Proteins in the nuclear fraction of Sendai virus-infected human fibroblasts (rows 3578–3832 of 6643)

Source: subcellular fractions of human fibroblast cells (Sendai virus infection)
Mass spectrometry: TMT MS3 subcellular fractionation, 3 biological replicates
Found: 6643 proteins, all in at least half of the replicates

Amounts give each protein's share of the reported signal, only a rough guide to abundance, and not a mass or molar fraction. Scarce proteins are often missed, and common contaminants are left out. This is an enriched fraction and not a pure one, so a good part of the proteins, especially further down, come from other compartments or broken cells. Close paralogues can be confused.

PSME3IP1, PSME3-interacting protein	60 ppm, usual location: nucleus
MECR, Enoyl-[acyl-carrier-protein] reductase, mitochondrial	60 ppm, usual location: mitochondrion and cytoplasm
PPM1F, Protein phosphatase 1F	60 ppm
HEATR5B, HEAT repeat-containing protein 5B	60 ppm, usual location: cytoplasm and perinuclear region
NADK2, NAD kinase 2, mitochondrial	60 ppm, usual location: mitochondrion
LSM8, U6 snRNA-associated Sm-like protein LSm8	60 ppm, usual location: nucleus
ATP6V1D, V-type proton ATPase subunit D	60 ppm, usual location: membrane and cytoplasmic vesicle
NAV2, Neuron navigator 2	60 ppm, usual location: nucleus
MTX3, Metaxin-3	60 ppm, usual location: mitochondrion
XYLT1, Xylosyltransferase 1	60 ppm, usual location: Golgi and secreted
TENT4B, Terminal nucleotidyltransferase 4B	60 ppm, usual location: nucleus and nucleolus
SLC27A1, Long-chain fatty acid transport protein 1	60 ppm, usual location: cell membrane and endomembrane system
OXR1, Oxidation resistance protein 1	60 ppm, usual location: mitochondrion
POLA2, DNA polymerase alpha subunit B	60 ppm, usual location: nucleus
FOXP4, Forkhead box protein P4	60 ppm, usual location: nucleus
KGD4, Alpha-ketoglutarate dehydrogenase component 4	60 ppm, usual location: mitochondrion
SLC38A2, Sodium-coupled neutral amino acid symporter 2	60 ppm, usual location: cell membrane
WASH2P, WAS protein family homolog 2	60 ppm, usual location: early endosome membrane and recycling endosome membrane
UAP1L1, UDP-N-acetylhexosamine pyrophosphorylase-like protein 1	60 ppm
CALCOCO2, Calcium-binding and coiled-coil domain-containing protein 2	60 ppm, usual location: cytoplasm and perinuclear region
PRR12, Proline-rich protein 12	59 ppm, usual location: nucleus and postsynaptic density
TPST1, Protein-tyrosine sulfotransferase 1	59 ppm, usual location: Golgi
PTGES3, Prostaglandin E synthase 3	59 ppm, usual location: cytoplasm
FIBP, Acidic fibroblast growth factor intracellular-binding protein	59 ppm, usual location: nucleus and endomembrane system
KLF4, Krueppel-like factor 4	59 ppm, usual location: nucleus and cytoplasm
MRPL40, Large ribosomal subunit protein mL40	59 ppm, usual location: mitochondrion
PHF21A, PHD finger protein 21A	59 ppm, usual location: nucleus
RMC1, Regulator of MON1-CCZ1 complex	59 ppm, usual location: lysosome and late endosome membrane
ARFGAP2, ADP-ribosylation factor GTPase-activating protein 2	59 ppm, usual location: cytoplasm and Golgi
UBE2Z, Ubiquitin-conjugating enzyme E2 Z	59 ppm, usual location: cytoplasm and nucleus
BLTP3B, Bridge-like lipid transfer protein family member 3B	59 ppm, usual location: cytoplasm and cytosol
CDCA7L, Cell division cycle-associated 7-like protein	59 ppm, usual location: cytoplasm and nucleus
DLGAP4, Disks large-associated protein 4	59 ppm, usual location: membrane
DDX3Y, ATP-dependent RNA helicase DDX3Y	59 ppm, usual location: cytoplasm and nucleus
CLTA, Clathrin light chain A	59 ppm, usual location: cytoplasmic vesicle membrane and membrane
PRCP, Lysosomal Pro-X carboxypeptidase	59 ppm, usual location: lysosome
SGSH, N-sulphoglucosamine sulphohydrolase	59 ppm, usual location: lysosome
METTL16, RNA N(6)-adenosine-methyltransferase METTL16	59 ppm, usual location: nucleus and cytoplasm
PBX2, Pre-B-cell leukemia transcription factor 2	59 ppm, usual location: nucleus
NSD1, Histone-lysine N-methyltransferase, H3 lysine-36 specific	59 ppm, usual location: nucleus and chromosome
PBK, Lymphokine-activated killer T-cell-originated protein kinase	59 ppm
COL16A1, Collagen alpha-1(XVI) chain	59 ppm, usual location: secreted and extracellular space
DHODH, Dihydroorotate dehydrogenase (quinone), mitochondrial	59 ppm, usual location: mitochondrion
APC, Adenomatous polyposis coli protein	59 ppm, usual location: cell junction and adherens junction
ATP6V0A1, V-type proton ATPase 116 kDa subunit a 1	59 ppm, usual location: cytoplasmic vesicle and clathrin-coated vesicle membrane
BUD13, BUD13 homolog	59 ppm, usual location: nucleus
AMFR, E3 ubiquitin-protein ligase AMFR	59 ppm, usual location: endoplasmic reticulum
SERPINB7, Serpin B7	59 ppm, usual location: cytoplasm
DEGS1, Sphingolipid delta(4)-desaturase DES1	59 ppm, usual location: mitochondrion and endoplasmic reticulum
CLCN7, H(+)/Cl(-) exchange transporter 7	59 ppm, usual location: lysosome
C11orf68, UPF0696 protein C11orf68	59 ppm
FMNL1, Formin-like protein 1	59 ppm, usual location: cytoplasm and cell membrane
TYMS, Thymidylate synthase	59 ppm, usual location: nucleus and cytoplasm
MRPL49, Large ribosomal subunit protein mL49	59 ppm, usual location: mitochondrion
CAMK2B, Calcium/calmodulin-dependent protein kinase type II subunit beta	59 ppm, usual location: cytoplasm and cytoskeleton
CBLL1, E3 ubiquitin-protein ligase Hakai	59 ppm, usual location: nucleus and nucleoplasm
SLC30A1, Proton-coupled zinc antiporter SLC30A1	59 ppm, usual location: cell membrane and basolateral cell membrane
CPT2, Carnitine O-palmitoyltransferase 2, mitochondrial	59 ppm, usual location: mitochondrion
NECAP2, Adaptin ear-binding coat-associated protein 2	58 ppm, usual location: cytoplasmic vesicle and clathrin-coated vesicle membrane
DMD, Dystrophin	58 ppm, usual location: cell membrane and sarcolemma
CD274, Programmed cell death 1 ligand 1	58 ppm, usual location: cell membrane and early endosome membrane
SH3GLB2, Endophilin-B2	58 ppm, usual location: cytoplasm
MTMR2, Phosphatidylinositol-3,5-bisphosphate 3-phosphatase MTMR2	58 ppm, usual location: cytoplasm and early endosome membrane
RECK, Reversion-inducing cysteine-rich protein with Kazal motifs	58 ppm, usual location: cell membrane
EXT1, Exostosin-1	58 ppm, usual location: Golgi and endoplasmic reticulum
KIF18B, Kinesin-like protein KIF18B	58 ppm, usual location: nucleus and cytoplasm
RAB2A, Ras-related protein Rab-2A	58 ppm, usual location: endoplasmic reticulum and melanosome
IGBP1, Immunoglobulin-binding protein 1	58 ppm, usual location: cytoplasm
SKP2, S-phase kinase-associated protein 2	58 ppm, usual location: cytoplasm and nucleus
DCUN1D5, DCN1-like protein 5	58 ppm, usual location: nucleus and cytoplasm
TPCN1, Two pore channel protein 1	58 ppm, usual location: lysosome and endosome membrane
KCTD10, BTB/POZ domain-containing adapter for CUL3-mediated RhoA degradation protein 3	58 ppm, usual location: nucleus
TOP3B, DNA topoisomerase 3-beta-1	58 ppm
ATF7, Cyclic AMP-dependent transcription factor ATF-7	58 ppm, usual location: nucleus and nucleoplasm
CAMK2G, Calcium/calmodulin-dependent protein kinase type II subunit gamma	58 ppm, usual location: sarcoplasmic reticulum membrane
EIF2B2, Translation initiation factor eIF2B subunit beta	58 ppm, usual location: cytoplasm and cytosol
PIEZO1, Piezo-type mechanosensitive ion channel component 1	58 ppm, usual location: endoplasmic reticulum and cell membrane
ANAPC4, Anaphase-promoting complex subunit 4	58 ppm, usual location: nucleus
HPS3, BLOC-2 complex member HPS3	58 ppm, usual location: cytoplasm and cytosol
EPG5, Ectopic P granules protein 5 homolog	58 ppm, usual location: cytoplasm and perinuclear region
GCSH, Glycine cleavage system H protein, mitochondrial	58 ppm, usual location: mitochondrion
RAB3A, Ras-related protein Rab-3A	58 ppm, usual location: cytoplasm and cytosol
POLR3F, DNA-directed RNA polymerase III subunit RPC6	58 ppm, usual location: nucleus
ATP6V1H, V-type proton ATPase subunit H	58 ppm, usual location: cytoplasmic vesicle and clathrin-coated vesicle membrane
PLPBP, Pyridoxal phosphate homeostasis protein	58 ppm
C1R, Complement C1r subcomponent	58 ppm, usual location: secreted and cell surface
DYNC2H1, Cytoplasmic dynein 2 heavy chain 1	58 ppm, usual location: cytoplasm and cytoskeleton
MRPS6, Small ribosomal subunit protein bS6m	58 ppm, usual location: mitochondrion
SMAD2, Mothers against decapentaplegic homolog 2	58 ppm, usual location: cytoplasm and nucleus
SNRPE, Small nuclear ribonucleoprotein E	58 ppm, usual location: cytoplasm and cytosol
PARP12, Protein mono-ADP-ribosyltransferase PARP12	58 ppm, usual location: nucleus and Golgi
EFHD2, EF-hand domain-containing protein D2	58 ppm, usual location: membrane raft
C1GALT1, Glycoprotein-N-acetylgalactosamine 3-beta-galactosyltransferase 1	58 ppm, usual location: membrane
PBX3, Pre-B-cell leukemia transcription factor 3	58 ppm, usual location: nucleus
CNPY3, Protein canopy homolog 3	58 ppm, usual location: endoplasmic reticulum
CENPQ, Centromere protein Q	58 ppm, usual location: nucleus and chromosome
RBMS3, RNA-binding motif, single-stranded-interacting protein 3	58 ppm, usual location: cytoplasm
SCO2, Protein SCO2 homolog, mitochondrial	58 ppm, usual location: mitochondrion
PHLDA2, Pleckstrin homology-like domain family A member 2	58 ppm, usual location: cytoplasm and membrane
ATP5ME, ATP synthase F(0) complex subunit e, mitochondrial	58 ppm, usual location: mitochondrion
NTN4, Netrin-4	58 ppm, usual location: secreted and extracellular space
PEX3, Peroxisomal biogenesis factor 3	58 ppm, usual location: peroxisome
FUT8, Alpha-(1,6)-fucosyltransferase	58 ppm, usual location: Golgi
USP28, Ubiquitin carboxyl-terminal hydrolase 28	57 ppm, usual location: nucleus and nucleoplasm
CD55, Complement decay-accelerating factor	57 ppm, usual location: cell membrane and secreted
MAP4K3, Mitogen-activated protein kinase kinase kinase kinase 3	57 ppm
FAM76B, Protein FAM76B	57 ppm, usual location: nucleus
MPDZ, Multiple PDZ domain protein	57 ppm, usual location: cell membrane and apical cell membrane
FAM76A, Protein FAM76A	57 ppm
LIN9, Protein lin-9 homolog	57 ppm, usual location: nucleus and nucleoplasm
PRKRA, Interferon-inducible double-stranded RNA-dependent protein kinase activator A	57 ppm, usual location: cytoplasm and perinuclear region
RPUSD2, Pseudouridylate synthase RPUSD2	57 ppm
DDX60, Probable ATP-dependent RNA helicase DDX60	57 ppm, usual location: cytoplasm
NDUFAF4, NADH dehydrogenase [ubiquinone] 1 alpha subcomplex assembly factor 4	57 ppm, usual location: mitochondrion and membrane
GTF2H3, General transcription factor IIH subunit 3	57 ppm, usual location: nucleus
NDE1, Nuclear distribution protein nudE homolog 1	57 ppm, usual location: cytoplasm and cytoskeleton
ENY2, Transcription and mRNA export factor ENY2	57 ppm, usual location: nucleus and nucleoplasm
MMP2, 72 kDa type IV collagenase	57 ppm, usual location: secreted and extracellular space
TRIM5, Tripartite motif-containing protein 5	57 ppm, usual location: cytoplasm and nucleus
NHSL3, NHS-like protein 3	57 ppm
CDCA3, Cell division cycle-associated protein 3	57 ppm, usual location: cytoplasm and cytosol
UBQLN2, Ubiquilin-2	57 ppm, usual location: cytoplasm and nucleus
ZNF668, Zinc finger protein 668	57 ppm, usual location: nucleus
MRPL17, Large ribosomal subunit protein bL17m	57 ppm, usual location: mitochondrion
UBE2V1, Ubiquitin-conjugating enzyme E2 variant 1	57 ppm, usual location: nucleus
VPS29, Vacuolar protein sorting-associated protein 29	57 ppm, usual location: cytoplasm and membrane
HIRIP3, HIRA-interacting protein 3	57 ppm, usual location: nucleus
CARD19, Caspase recruitment domain-containing protein 19	57 ppm, usual location: nucleus and endoplasmic reticulum
ATF2, Cyclic AMP-dependent transcription factor ATF-2	57 ppm, usual location: nucleus and cytoplasm
MRPL19, Large ribosomal subunit protein bL19m	57 ppm, usual location: mitochondrion
MTMR6, Phosphatidylinositol-3,5-bisphosphate 3-phosphatase MTMR6	57 ppm, usual location: cytoplasm and endoplasmic reticulum
FHIP2A, FHF complex subunit HOOK interacting protein 2A	57 ppm
JPT2, Jupiter microtubule associated homolog 2	57 ppm, usual location: cytoplasm and nucleus
SEMA3A, Semaphorin-3A	57 ppm, usual location: secreted
PTPRG, Receptor-type tyrosine-protein phosphatase gamma	57 ppm, usual location: membrane
TIMM21, Mitochondrial import inner membrane translocase subunit Tim21	57 ppm, usual location: mitochondrion
LACTB2, Endoribonuclease LACTB2	57 ppm, usual location: mitochondrion
CEP128, Centrosomal protein of 128 kDa	56 ppm, usual location: cytoplasm and cytoskeleton
CD46, Membrane cofactor protein	56 ppm, usual location: cytoplasmic vesicle and secretory vesicle
GID8, Glucose-induced degradation protein 8 homolog	56 ppm, usual location: cytoplasm and nucleus
UBXN1, UBX domain-containing protein 1	56 ppm, usual location: cytoplasm
VPS33B, Vacuolar protein sorting-associated protein 33B	56 ppm, usual location: late endosome membrane and lysosome
NIT2, Omega-amidase NIT2	56 ppm, usual location: cytoplasm
SNX14, Sorting nexin-14	56 ppm, usual location: lysosome and late endosome membrane
NT5DC2, 5'-nucleotidase domain-containing protein 2	56 ppm, usual location: cytoplasm
BUB1B, Mitotic checkpoint serine/threonine-protein kinase BUB1 beta	56 ppm, usual location: cytoplasm and nucleus
PFDN2, Prefoldin subunit 2	56 ppm, usual location: nucleus and cytoplasm
MRPL51, Large ribosomal subunit protein mL51	56 ppm, usual location: mitochondrion
GTF3C6, General transcription factor 3C polypeptide 6	56 ppm, usual location: nucleus
PTPN9, Tyrosine-protein phosphatase non-receptor type 9	56 ppm, usual location: cytoplasm
BPHL, Serine hydrolase BPHL	56 ppm, usual location: mitochondrion
RMDN2, Regulator of microtubule dynamics protein 2	56 ppm, usual location: membrane and cytoplasm
CUSTOS, Protein CUSTOS	56 ppm, usual location: nucleus
BSDC1, BSD domain-containing protein 1	56 ppm
SMG9, Nonsense-mediated mRNA decay factor SMG9	56 ppm
PPP2R3A, Serine/threonine-protein phosphatase 2A regulatory subunit B'' subunit alpha	56 ppm
TAF6L, TAF6-like RNA polymerase II p300/CBP-associated factor-associated factor 65 kDa subunit 6L	56 ppm, usual location: nucleus
DIP2A, Disco-interacting protein 2 homolog A	56 ppm, usual location: cell membrane and mitochondrion
CFDP1, Craniofacial development protein 1	56 ppm, usual location: chromosome and centromere
MEF2D, Myocyte-specific enhancer factor 2D	56 ppm, usual location: nucleus
VASN, Vasorin	56 ppm, usual location: membrane and secreted
ABI2, Abl interactor 2	56 ppm, usual location: cytoplasm and nucleus
ARHGEF18, Rho guanine nucleotide exchange factor 18	56 ppm, usual location: cytoplasm and cytoskeleton
REXO2, Oligoribonuclease, mitochondrial	56 ppm, usual location: mitochondrion and cytoplasm
ABI1, Abl interactor 1	56 ppm, usual location: cytoplasm and nucleus
NID1, Nidogen-1	56 ppm, usual location: secreted and extracellular space
SHMT1, Serine hydroxymethyltransferase, cytosolic	56 ppm, usual location: cytoplasm
MX1, Interferon-induced GTP-binding protein Mx1	56 ppm, usual location: cytoplasm and endoplasmic reticulum
TENM3, Teneurin-3	56 ppm, usual location: cell membrane and cell projection
ARMC10, Armadillo repeat-containing protein 10	56 ppm, usual location: endoplasmic reticulum and mitochondrion
TAMM41, Phosphatidate cytidylyltransferase, mitochondrial	55 ppm, usual location: mitochondrion
DUS2, tRNA-dihydrouridine(20) synthase [NAD(P)+]-like	55 ppm, usual location: cytoplasm and endoplasmic reticulum
RPA2, Replication protein A 32 kDa subunit	55 ppm, usual location: nucleus and pml body
PIGG, GPI ethanolamine phosphate transferase 2, catalytic subunit	55 ppm, usual location: endoplasmic reticulum
CHTF18, Chromosome transmission fidelity protein 18 homolog	55 ppm, usual location: nucleus
LSM14A, Protein LSM14 homolog A	55 ppm, usual location: cytoplasm and p-body
PIK3R3, Phosphatidylinositol 3-kinase regulatory subunit gamma	55 ppm
SLC7A5, Large neutral amino acids transporter small subunit 1	55 ppm, usual location: apical cell membrane and cell membrane
LENG1, Leukocyte receptor cluster member 1	55 ppm
GLT8D2, Glycosyltransferase 8 domain-containing protein 2	55 ppm, usual location: membrane
HSBP1, Heat shock factor-binding protein 1	55 ppm, usual location: nucleus
TATDN1, Deoxyribonuclease TATDN1	55 ppm, usual location: nucleus
ALAS1, 5-aminolevulinate synthase, non-specific, mitochondrial	55 ppm, usual location: mitochondrion
PLEKHA5, Pleckstrin homology domain-containing family A member 5	55 ppm, usual location: cytoplasm
DRG2, Developmentally-regulated GTP-binding protein 2	55 ppm, usual location: nucleus and cytoplasm
GLMN, Glomulin	55 ppm
PTN, Pleiotrophin	55 ppm, usual location: secreted
NDRG1, Protein NDRG1	55 ppm, usual location: cytoplasm and cytosol
SEMA3C, Semaphorin-3C	55 ppm, usual location: secreted
DDX28, Probable ATP-dependent RNA helicase DDX28	55 ppm, usual location: nucleus and mitochondrion
USP3, Ubiquitin carboxyl-terminal hydrolase 3	55 ppm, usual location: nucleus and cytoplasm
SALL1, Sal-like protein 1	55 ppm, usual location: nucleus
VPS4A, Vacuolar protein sorting-associated protein 4A	55 ppm, usual location: late endosome membrane and midbody
PPIL3, Peptidyl-prolyl cis-trans isomerase-like 3	55 ppm
TOLLIP, Toll-interacting protein	55 ppm, usual location: cytoplasm and endosome
ECSIT, Evolutionarily conserved signaling intermediate in Toll pathway, mitochondrial	55 ppm, usual location: cytoplasm and nucleus
MUL1, Mitochondrial ubiquitin ligase activator of NFKB 1	55 ppm, usual location: mitochondrion and peroxisome
PPP2R5C, Serine/threonine-protein phosphatase 2A 56 kDa regulatory subunit gamma isoform	55 ppm, usual location: nucleus and chromosome
TMOD2, Tropomodulin-2	55 ppm, usual location: cytoplasm and cytoskeleton
RPTOR, Regulatory-associated protein of mTOR	55 ppm, usual location: lysosome and cytoplasm
MRPL23, Large ribosomal subunit protein uL23m	55 ppm, usual location: mitochondrion
ADAM12, Disintegrin and metalloproteinase domain-containing protein 12	55 ppm, usual location: cell membrane and secreted
ASCC2, Activating signal cointegrator 1 complex subunit 2	55 ppm, usual location: nucleus
ZNF22, Zinc finger protein 22	55 ppm, usual location: nucleus
MASTL, Serine/threonine-protein kinase greatwall	55 ppm, usual location: cytoplasm and cytoskeleton
SEMA7A, Semaphorin-7A	55 ppm, usual location: cell membrane
CEP170B, Centrosomal protein of 170 kDa protein B	55 ppm, usual location: cytoplasm and cytoskeleton
DDAH2, Putative hydrolase DDAH2	55 ppm, usual location: cytoplasm and mitochondrion
SECISBP2L, Selenocysteine insertion sequence-binding protein 2-like	55 ppm
HMCES, Abasic site processing protein HMCES	55 ppm, usual location: chromosome
ATF3, Cyclic AMP-dependent transcription factor ATF-3	55 ppm, usual location: nucleus
RAB8A, Ras-related protein Rab-8A	55 ppm, usual location: cell membrane and Golgi
TIMP3, Metalloproteinase inhibitor 3	55 ppm, usual location: secreted and extracellular space
MED22, Mediator of RNA polymerase II transcription subunit 22	55 ppm, usual location: nucleus
GTPBP1, GTP-binding protein 1	55 ppm, usual location: cytoplasm
CEP44, Centrosomal protein of 44 kDa	55 ppm, usual location: cytoplasm and cytoskeleton
ZNF106, Zinc finger protein 106	54 ppm, usual location: nucleus and nucleolus
PHF20L1, PHD finger protein 20-like protein 1	54 ppm, usual location: nucleus
ISG15, Ubiquitin-like protein ISG15	54 ppm, usual location: cytoplasm and secreted
OCC1, Overexpressed in colon carcinoma 1 protein	54 ppm
MKRN2, E3 ubiquitin-protein ligase makorin-2	54 ppm, usual location: cytoplasm and nucleus
ISG20, Interferon-stimulated gene 20 kDa protein	54 ppm, usual location: nucleus and nucleolus
LANCL2, LanC-like protein 2	54 ppm, usual location: nucleus and cytoplasm
SNX4, Sorting nexin-4	54 ppm, usual location: early endosome membrane
RAD54L2, Helicase ARIP4	54 ppm, usual location: nucleus
MRGBP, MRG/MORF4L-binding protein	54 ppm, usual location: nucleus
PIN1, Peptidyl-prolyl cis-trans isomerase NIMA-interacting 1	54 ppm, usual location: nucleus and cytoplasm
UQCRQ, Cytochrome b-c1 complex subunit 8	54 ppm, usual location: mitochondrion
TPST2, Protein-tyrosine sulfotransferase 2	54 ppm, usual location: Golgi
SPCS1, Signal peptidase complex subunit 1	54 ppm, usual location: endoplasmic reticulum
XPO7, Exportin-7	54 ppm, usual location: cytoplasm and nucleus
GRAMD2B, GRAM domain-containing protein 2B	54 ppm
NDUFB6, NADH dehydrogenase [ubiquinone] 1 beta subcomplex subunit 6	54 ppm, usual location: mitochondrion
LAMP1, Lysosome-associated membrane glycoprotein 1	54 ppm, usual location: lysosome and endosome membrane
LGMN, Legumain	54 ppm, usual location: lysosome
AHCYL1, S-adenosylhomocysteine hydrolase-like protein 1	54 ppm, usual location: endoplasmic reticulum and cytoplasm
TWSG1, Twisted gastrulation protein homolog 1	54 ppm, usual location: secreted
HAX1, HCLS1-associated protein X-1	54 ppm, usual location: mitochondrion and endoplasmic reticulum
LRCH4, Leucine-rich repeat and calponin homology domain-containing protein 4	54 ppm, usual location: cell membrane
DCTN3, Dynactin subunit 3	54 ppm, usual location: cytoplasm and cytoskeleton
TRAF2, TNF receptor-associated factor 2	54 ppm, usual location: cytoplasm
CNPY4, Protein canopy homolog 4	54 ppm, usual location: secreted
SMG6, Telomerase-binding protein EST1A	54 ppm, usual location: nucleus and nucleolus
TFDP1, Transcription factor Dp-1	54 ppm, usual location: nucleus and cytoplasm
VAMP7, Vesicle-associated membrane protein 7	54 ppm, usual location: cytoplasmic vesicle and secretory vesicle membrane
AIDA, Axin interactor, dorsalization-associated protein	54 ppm
VPS36, Vacuolar protein-sorting-associated protein 36	54 ppm, usual location: cytoplasm and endosome
POU2F1, POU domain, class 2, transcription factor 1	54 ppm, usual location: nucleus
PPP3CA, Protein phosphatase 3 catalytic subunit alpha	54 ppm, usual location: cytoplasm and cell membrane
CEP192, Centrosomal protein of 192 kDa	54 ppm, usual location: cytoplasm and cytoskeleton
PTMS, Parathymosin	54 ppm
STXBP5, Syntaxin-binding protein 5	54 ppm, usual location: cytoplasm and cell membrane
PRPS2, Ribose-phosphate pyrophosphokinase 2	53 ppm
RBL1, Retinoblastoma-like protein 1	53 ppm, usual location: nucleus
GSDME, Gasdermin-E	53 ppm, usual location: cell membrane and cytoplasm